== Eukaryotic translation initiation factor 2 subunit 3B (EIF2S3B), Homo sapiens [Q2VIR3] ==

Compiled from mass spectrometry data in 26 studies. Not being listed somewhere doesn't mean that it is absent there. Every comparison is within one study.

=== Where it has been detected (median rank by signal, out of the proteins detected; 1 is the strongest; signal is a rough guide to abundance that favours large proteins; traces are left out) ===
  OCI cells — #290 of 2900 (1 study)
  C-33 A cells — #340 of 1400 (1 study)
  Caki-1 cells — #460 of 2200 (1 study)
  spleen — #630 of 3200 (1 study)
  SiHa cells — #420 of 1400 (1 study)
  ACH-3P cells — #620 of 2600 (1 study)
  hair shaft — #290 of 440 (2 studies)
  iPSC-derived neural stem cells — #580 of 1500 (1 study)
  aortic smooth muscle cells — #1100 of 5300 (1 study)
  endothelial cells — #480 of 1000 (1 study)
  786-O cells — #660 of 1600 (1 study)
  iPSC-derived neural stem cells (Homo sapiens with Dengue virus) — #660 of 1500 (1 study)
  urinary bladder — #1000 of 3100 (2 studies, 990 to 1100)
  HCC827 cells — #620 of 960 (1 study)
  Huh1 cells — #1600 of 5900 (2 studies, 550 to 2700)
  iPSC-derived neural stem cells (Homo sapiens with Zika virus) — #860 of 1500 (1 study)
  HepaRG cells — #1100 of 2200 (1 study)
  decidua — #1300 of 1900 (1 study)
  thyroid — #1300 of 1900 (1 study)

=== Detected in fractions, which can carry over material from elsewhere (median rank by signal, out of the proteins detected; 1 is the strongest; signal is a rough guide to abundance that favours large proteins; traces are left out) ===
  Jurkat cells, extracellular vesicles — #360 of 1600 (1 study)
  HEK293 cells, soluble fraction — #1200 of 4300 (1 study)

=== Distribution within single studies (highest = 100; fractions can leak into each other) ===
  PLC/PRF/5 cells 100, HLF cells 63, HuH-6 cells 61, SNU-182 cells 61, down to SNU-387 cells 35
  PLC/PRF/5 cells 100, HLF cells 62, Huh-6 cells 62, SNU-182 cells 61, down to SNU-387 cells 35

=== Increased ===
  human pancreatic ductal adenocarcinoma cells | JWJ-01-306 (3 days) vs DMSO | 1.6x (n=3)
  human pancreatic ductal adenocarcinoma cells | JWJ-01-306 (5 days) vs DMSO | 1.7x (n=3)
  human VL-17A cells (HepG2 derivative overexpressing alcohol dehydrogenase and CYP2E1) | 100 mM ethanol for 48 h vs untreated | 1.8x (n=5)

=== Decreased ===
  human HMC3 microglial cells | Torin2 (24 h) vs DMSO | 2.3x (n=3)
  human induced pluripotent stem cells differentiated into keratinocytes in culture | day 17 of differentiation vs day 0 | 2.1x (n=5)

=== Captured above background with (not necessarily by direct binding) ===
  RNA pull-downs from differentiated primary human skeletal muscle myotubes | TMEM9B-AS1 RNA pull-down vs negative control RNA pull-down | 16x (n=3)